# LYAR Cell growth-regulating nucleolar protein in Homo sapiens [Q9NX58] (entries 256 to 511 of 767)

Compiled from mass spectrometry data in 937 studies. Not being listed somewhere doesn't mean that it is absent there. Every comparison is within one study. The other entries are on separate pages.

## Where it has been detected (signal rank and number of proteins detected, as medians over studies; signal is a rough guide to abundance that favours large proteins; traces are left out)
- THP-1 cells (Homo sapiens with Semliki Forest virus)  #1500 of 4900 (1 study)
- double-positive cells  #1600 of 5800 (1 study)
- CD4+CCR6+ T cells  #1500 of 5000 (1 study)
- Ishikawa cells  #1600 of 5400 (2 studies, 1300 to 1900)
- hESC-derived organoids  #1800 of 7200 (1 study)
- SiHa cells (Homo sapiens with Human papillomavirus type 16)  #1400 of 3900 (1 study)
- MFM223 and MDA-MB-231 cells  #1800 of 6900 (1 study)
- SCC61 cells  #1300 of 3300 (1 study)
- VCaP cells  #1800 of 6300 (2 studies, 1000 to 2500)
- RS4;11 cells  #1700 of 5800 (1 study)
- neurons  #1700 of 5800 (1 study)
- CD8+ CAR-T cells  #1800 of 6400 (1 study)
- naive T cells  #1600 of 5400 (1 study)
- activated CD4+ T cells  #1300 of 3400 (1 study)
- liver sinusoidal endothelial cells  #1800 of 6800 (1 study)
- SK-N-BE(2)-C cells  #1500 of 4700 (1 study)
- neural stem cells  #2100 of 8400 (2 studies, 1700 to 2400)
- RPE1 cells  #1500 of 4600 (3 studies, 820 to 1800)
- LNCaP cells  #1800 of 6000 (7 studies, 1100 to 3300)
- colorectal cancer organoids  #1800 of 6200 (3 studies, 930 to 2300)
- cervical squamous cell carcinoma cells  #1800 of 6300 (1 study)
- peripheral blood mononuclear cells  #1800 of 6300 (3 studies, 1100 to 2300)
- LN-18 cells  #1100 of 2300 (1 study)
- A431/CCKBR cells  #1400 of 3500 (1 study)
- hematopoietic stem cells  #1400 of 3500 (1 study)
- LS1034 cells  #2100 of 7900 (1 study)
- AsPC-1 cells  #1700 of 5300 (2 studies, 1300 to 2100)
- SW1463 cells  #2200 of 8600 (1 study)
- MAST109 cells  #2200 of 8700 (1 study)
- dermal lymphatic endothelial cells  #1600 of 4600 (1 study)
- CD34+ bone marrow cells  #1500 of 4100 (1 study)
- pancreatic cancer cell lines  #1400 of 3500 (1 study)
- A549 cells (Homo sapiens with Human adenovirus C serotype 5)  #1800 of 5600 (1 study)
- HFFF-TERT fibroblasts  #2000 of 6900 (2 studies, 1600 to 2400)
- HFFF-TERT fibroblasts (Homo sapiens with Vaccinia virus)  #2000 of 6900 (2 studies, 1600 to 2400)
- CD4+ T cells  #1700 of 5200 (4 studies, 1200 to 2100)
- ECRF24 cells  #1400 of 3300 (1 study)
- SW48 cells  #1400 of 3400 (1 study)
- iPSC-derived myoblasts  #1800 of 5700 (1 study)
- HUVEC  #1900 of 6500 (5 studies, 1000 to 3800)
- neuroblastoma cells  #1200 of 2700 (2 studies, 1000 to 1500)
- SH-SY5Y cells  #2100 of 7500 (12 studies, middle half 1900 to 2900)
- peripheral blood leukocytes  #1500 of 4100 (1 study)
- RD cells  #2100 of 7700 (2 studies, 1800 to 2400)
- KARPAS-45 cells  #1400 of 3400 (1 study)
- H441 cells  #2100 of 7600 (3 studies, 1800 to 2400)
- NBL-S cells  #1500 of 3900 (1 study)
- SK-OV-3 cells  #1500 of 3900 (3 studies, 1400 to 3300)
- TT cells  #2200 of 8100 (1 study)
- WM-266-4 cells  #1200 of 2500 (1 study)
- neural progenitor cells  #2100 of 7300 (3 studies, 1300 to 3400)
- SEM cells  #2200 of 8100 (1 study)
- SCC-25 cells  #1400 of 3300 (1 study)
- MOLT-4 cells  #1800 of 5600 (2 studies, 1500 to 2200)
- foreskin fibroblasts  #2100 of 7200 (1 study)
- ACH-3P cells  #1300 of 2600 (1 study)
- DU145 cells  #2000 of 6200 (2 studies, 1200 to 2800)
- iPSC-derived neural cells  #2300 of 8300 (1 study)
- K029A cells  #2000 of 6600 (1 study)
- urothelial tumoroids  #1600 of 3800 (1 study)
- Caco-2 cells  #1800 of 5200 (5 studies, 1500 to 3300)
- OE33 cells  #1700 of 4600 (2 studies, 1400 to 2000)
- C1R cells  #1200 of 2200 (1 study)
- MRC-5 cells (Homo sapiens with Simian adenovirus Y25 with Severe acute respiratory syndrome coronavirus 2)  #2000 of 5900 (1 study)
- urothelial cells  #2200 of 7500 (1 study)
- HSB-2 cells  #1500 of 3300 (1 study)
- LM3 cells  #1900 of 5300 (1 study)
- 2102Ep cells  #1400 of 3200 (1 study)
- NCH82 cells  #1300 of 2600 (1 study)
- kidney tubular epithelial cells  #2500 of 9200 (1 study)
- MO3.13 cells  #1300 of 2400 (2 studies, 400 to 2200)
- ALL-SIL cells  #1500 of 3300 (1 study)
- A549 cells (Homo sapiens with Influenza A virus)  #2200 of 7100 (4 studies, 1500 to 2500)
- HMC3 cells  #2400 of 8100 (2 studies, 1600 to 3100)
- Flp-In 293 cells  #2300 of 7700 (1 study)
- Huh-7 Lunet cells  #1400 of 2700 (1 study)
- urothelial cells (Homo sapiens with BK polyomavirus)  #2300 of 7500 (1 study)
- T47D cells  #2000 of 5700 (4 studies, 1200 to 2200)
- THP-1 macrophages  #2000 of 5500 (6 studies, 1500 to 2600)
- glioma stem cells  #2300 of 7000 (3 studies, 1900 to 2600)
- HEK293 Flp-In cells  #2500 of 8400 (1 study)
- LNCaP-abl cells  #1200 of 1900 (1 study)
- glioblastoma primary cells  #1500 of 3200 (1 study)
- hTERT RPE-1 cells  #2300 of 7100 (3 studies, 1600 to 4100)
- MRC-5 cells  #2100 of 5900 (1 study)
- iPSC-derived cardioids  #1900 of 4600 (1 study)
- SU-DIPGXIII cells  #1400 of 2600 (1 study)
- Hep3B2.1-7 cells  #2200 of 6600 (1 study)
- renal proximal tubular epithelial cells  #2400 of 7500 (1 study)
- thymus  #1500 of 3100 (1 study)
- mammary epithelial and breast cancer cell lines  #1800 of 4300 (1 study)
- iPSC-derived neurons  #2200 of 6300 (2 studies, 2200 to 2300)
- U2OS cells  #2100 of 5400 (15 studies, middle half 1700 to 2300)
- Huh7 cells (Homo sapiens with Zika virus)  #1200 of 1800 (1 study)
- MCF-7 cells  #2100 of 5400 (25 studies, middle half 1200 to 2200)
- fibroblasts  #2400 of 7300 (3 studies, 1700 to 3700)
- ARPE-19 cells  #2600 of 8300 (1 study)
- microglia  #2400 of 7200 (1 study)
- triple-negative breast cancer cells  #1400 of 2300 (1 study)
- lung microvascular endothelial cells  #1900 of 4600 (1 study)
- enteroids  #2300 of 6300 (1 study)
- Merkel cell carcinoma xenograft tumor (Homo sapiens with Mus musculus)  #3000 of 11000 (1 study)
- 786-O cells  #1300 of 2200 (1 study)
- A549 cells  #2300 of 6400 (23 studies, middle half 1600 to 2700)
- SNU-423 cells  #2300 of 6600 (1 study)
- PEER cells  #1700 of 3400 (1 study)
- Huh7 cells (Homo sapiens with Poliovirus)  #1200 of 1800 (1 study)
- Hs 578T cells  #2200 of 5600 (2 studies, 1500 to 2900)
- iPSC-derived midbrain progenitor cells  #2400 of 6700 (1 study)
- fibroblasts (Homo sapiens with Human betaherpesvirus 5)  #2400 of 6900 (1 study)
- A549 cells (Homo sapiens with Severe acute respiratory syndrome coronavirus 2)  #1900 of 4100 (4 studies, 1400 to 2400)
- cholangiocytes  #2500 of 7500 (1 study)
- ACHN cells  #1700 of 3400 (1 study)
- LX-2 cells  #2500 of 7300 (2 studies, 1300 to 3800)
- HGEK-16 gingival keratinocytes (Homo sapiens with Aggregatibacter actinomycetemcomitans)  #1700 of 3300 (1 study)
- H226 cells  #1700 of 3100 (1 study)
- BE(2)-C cells  #2200 of 5400 (2 studies, 2100 to 2300)
- PC-3 cells  #2300 of 5800 (8 studies, middle half 1600 to 2800)
- induced regulatory T cells  #1800 of 3500 (1 study)
- SK-HEP-1 cells  #1800 of 3600 (1 study)
- NB1 cells  #2700 of 8300 (2 studies, 1900 to 3500)
- SKOV3-IP1 cells  #2400 of 6300 (1 study)
- A-498 cells  #2200 of 5300 (2 studies, 1900 to 2400)
- H9 embryonic stem cells  #2000 of 4600 (1 study)
- bronchial epithelial cells (Homo sapiens with Severe acute respiratory syndrome coronavirus 2)  #2200 of 5400 (1 study)
- valve interstitial cells  #2600 of 7600 (1 study)
- QBI-293 cells  #2500 of 7000 (1 study)
- BT40 cells  #2000 of 4600 (1 study)
- epithelial cells  #1600 of 2900 (1 study)
- CD8+ T cells  #1500 of 2600 (3 studies, 1400 to 1600)
- SUM159PT cells  #2300 of 5600 (5 studies, 670 to 3800)
- CD3+ T cells  #1700 of 3100 (1 study)
- MDA-MB-468 cells  #2400 of 6200 (4 studies, 1800 to 2500)
- bronchial epithelial cells  #2100 of 4600 (2 studies, 2000 to 2100)
- pancreatic stellate cells  #2000 of 4200 (1 study)
- breast  #2400 of 5900 (1 study)
- OPM-2 cells  #2800 of 8100 (1 study)
- coronary artery smooth muscle cells  #2000 of 4000 (1 study)
- LP-1 cells  #2800 of 8100 (1 study)
- dermal microvascular endothelial cells  #2500 of 6700 (2 studies, 2100 to 2900)
- WPMY-1 cells  #1700 of 3100 (1 study)
- synovial membrane  #2600 of 7000 (1 study)
- HFFF-TERT fibroblasts (Homo sapiens with human cytomegalovirus)  #2400 of 5800 (1 study)
- Flp-In T-REx 293 cells  #2800 of 8300 (1 study)
- urothelial tumor cells  #1900 of 3700 (1 study)
- bone marrow plasma cells  #2200 of 4900 (2 studies, 2100 to 2300)
- colon organoids  #2700 of 7500 (1 study)
- JHOC-5 cells  #2600 of 6900 (2 studies, 1800 to 3500)
- Mast97 cells  #3000 of 8700 (1 study)
- ovarian tumor  #2700 of 7300 (3 studies, 2400 to 4100)
- C-28/I2 cells  #2000 of 3800 (1 study)
- BT-549 cells  #2700 of 7000 (3 studies, 1900 to 2900)
- astrocytes (Homo sapiens with Human immunodeficiency virus 1 with Severe acute respiratory syndrome coronavirus 2)  #2400 of 5600 (1 study)
- osteoblasts  #2700 of 7100 (1 study)
- CaOV3 cells  #2300 of 5000 (1 study)
- liver metastasis  #2700 of 7000 (1 study)
- A1847 cells  #2100 of 4400 (1 study)
- induced hepatocytes  #2500 of 5900 (1 study)
- VL-17A cells  #2500 of 6100 (1 study)
- RCC4 cells  #2600 of 6300 (1 study)
- QH cells  #1900 of 3500 (1 study)
- iPSC-derived astrocytes  #2500 of 6100 (2 studies, 2100 to 2900)
- EBC-1 cells  #2700 of 7100 (1 study)
- RH36 cells  #2100 of 4300 (1 study)
- A2780 cells  #2800 of 7300 (3 studies, 1400 to 3100)
- NCI-H2030 cells  #2400 of 5600 (2 studies, 2200 to 2700)
- proximal tubular epithelial cells  #2600 of 6400 (1 study)
- PL45 cells  #1600 of 2500 (1 study)
- NLF cells  #2000 of 3600 (1 study)
- AGS cells  #2600 of 6500 (2 studies, 2100 to 3200)
- HFF-1 cells  #2800 of 7200 (2 studies, 2400 to 3100)
- bronchial epithelial cells (Homo sapiens with Severe acute respiratory syndrome-related coronavirus)  #2400 of 5400 (1 study)
- prostate cancer organoids  #2800 of 7100 (1 study)
- HGEK-16 gingival keratinocytes (Homo sapiens with Aggregatibacter aphrophilus)  #1900 of 3300 (1 study)
- trophoblast stem cells  #2400 of 5200 (2 studies, 2400 to 2500)
- HGEK-16 gingival keratinocytes  #1900 of 3100 (1 study)
- HFFF2 cells  #2700 of 6700 (1 study)
- renal proximal tubular epithelial cells (Homo sapiens with BK polyomavirus)  #2900 of 7500 (1 study)
- OMM2.5 cells  #1900 of 3400 (1 study)
- oral squamous cell carcinoma  #2300 of 4600 (1 study)
- granulosa cells  #2400 of 5200 (2 studies, 2000 to 2900)
- low-density neutrophils  #1900 of 3200 (1 study)
- KGN cells  #2000 of 3500 (1 study)
- A549-hACE2 cells (Homo sapiens with Severe acute respiratory syndrome coronavirus 2)  #2800 of 6700 (1 study)
- IMR-32 cells  #1900 of 3200 (1 study)
- astrocytes (Homo sapiens with Severe acute respiratory syndrome coronavirus 2)  #2600 of 5600 (1 study)
- BeWo b30 cells  #2200 of 4000 (1 study)
- tonsil  #2500 of 5000 (1 study)
- coronary artery endothelial cells  #2400 of 4700 (3 studies, 2000 to 3000)
- MCF7-TR cells  #2000 of 3100 (1 study)
- HSMM-C3 cells  #2200 of 4100 (1 study)
- vertebra bone marrow  #2600 of 5400 (1 study)
- pancreatic tumor  #3200 of 8200 (2 studies, 2500 to 3800)
- epidermis of skin equivalent  #2100 of 3700 (1 study)
- placenta barrier model  #3000 of 7000 (1 study)
- intrahepatic cholangiocarcinoma cell lines  #1800 of 2700 (1 study)
- spleen  #2000 of 3200 (1 study)
- epidermal keratinocytes  #2100 of 3400 (2 studies, 1700 to 2400)
- D283 Med cells  #3500 of 9600 (1 study)
- monocytes  #2200 of 3900 (1 study)
- HFF-1 cells (Homo sapiens with Human betaherpesvirus 5)  #2500 of 5100 (1 study)
- umbilical vein endothelial cells  #2600 of 5400 (5 studies, 770 to 3500)
- SK-BR-3 cells  #2700 of 5700 (2 studies, 2600 to 2800)
- NCI-H838 cells  #2000 of 3100 (1 study)
- BxPC-3 cells  #2100 of 3400 (2 studies)
- aortic endothelial cells  #2800 of 6100 (2 studies, 2000 to 3600)
- choroid plexus organoids  #2900 of 6300 (1 study)
- melanoma cells  #3100 of 7400 (1 study)
- cerebral organoids  #2900 of 6500 (6 studies, 2200 to 3200)
- A549-hACE2 cells  #3000 of 6700 (1 study)
- glioblastoma stem cells  #2100 of 3400 (1 study)
- CD8+ T cell clones  #2000 of 2800 (1 study)
- HCT-15 cells  #2800 of 5900 (2 studies, 1300 to 4400)
- esophagus  #2800 of 6000 (1 study)
- kidney endothelial cells  #3400 of 8500 (1 study)
- cancer-associated fibroblasts  #3000 of 6700 (2 studies, 2900 to 3200)
- C3A cells  #2200 of 3400 (1 study)
- U251 cells  #3100 of 6600 (2 studies, 1800 to 4300)
- hepatic stellate cells  #3000 of 6400 (1 study)
- cardiac organoids  #2700 of 5200 (2 studies, 2200 to 3300)
- brain endothelial cells  #3500 of 8500 (1 study)
- ChiPS4 cells  #2300 of 3900 (1 study)
- COR-L24 cells  #3500 of 8500 (1 study)
- skin tumor  #3100 of 6500 (1 study)
- stem cell-derived islets  #2600 of 4700 (1 study)
- SK-N-SH cells (Homo sapiens with West Nile virus)  #2200 of 3200 (1 study)
- cortical organoids  #3000 of 6100 (1 study)
- SK-MEL-239 cells  #2600 of 4700 (1 study)
- limbal epithelial stem cells  #2500 of 4100 (1 study)
- SK-N-SH cells (Homo sapiens with Japanese encephalitis virus)  #2200 of 3200 (1 study)
- ES-2 cells  #2700 of 4800 (1 study)
- lung endothelial cells  #3600 of 8500 (1 study)
- iPSC-derived microglia  #3200 of 6700 (2 studies, 2000 to 4400)
- CD4+ CAR-T cells  #2800 of 5100 (1 study)
- patient-derived glioblastoma cells  #2500 of 4100 (1 study)
- intracellular in epithelial cells (Pseudomonas aeruginosa with Homo sapiens)  #2600 of 4200 (1 study)
- low-grade serous ovarian cancer cells  #2300 of 3400 (1 study)
- 451Lu cells  #2500 of 4000 (1 study)
- astrocytes  #3000 of 5600 (1 study)
- colon  #3000 of 5600 (2 studies, 2700 to 3200)
- pancreatic neuroendocrine neoplasm  #3300 of 7000 (1 study)
- myotubes  #2800 of 4800 (1 study)
- NCI-H660 cells  #3900 of 9500 (1 study)
- A549 cells (Homo sapiens with Influenza B virus)  #3000 of 5300 (1 study)
- keratinocytes  #2700 of 4300 (3 studies, 1400 to 2900)
- PeTa cells  #2500 of 3700 (1 study)
- BT-474 cells  #3600 of 7700 (2 studies, 3300 to 3900)
- Ewing sarcoma cells  #3500 of 7300 (1 study)
- MKL-1 cells (Homo sapiens with Merkel cell polyomavirus)  #2600 of 3900 (1 study)
- BJ-5ta cells  #3400 of 6400 (1 study)
- differentiated neural progenitor cells  #3200 of 5900 (1 study)
- patient-derived tumoroids  #3400 of 6600 (1 study)
- cardiac endothelial cells  #3900 of 8400 (1 study)
- skin fibroblasts  #2800 of 4500 (5 studies, 1400 to 3900)
- midbrain organoids  #3400 of 6300 (1 study)
- vertebra  #3200 of 5700 (1 study)